# Felis catus GBA3 – Glucosylceramidase beta 3 (gene/pseudogene)

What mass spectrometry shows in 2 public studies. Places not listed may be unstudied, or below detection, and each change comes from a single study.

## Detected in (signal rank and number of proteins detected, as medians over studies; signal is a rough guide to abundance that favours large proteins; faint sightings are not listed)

* renal cortex; #250 of 2600 (1 study)
* renal medulla; #290 of 2400 (1 study)
* oocytes; #1100 of 3200 (1 study)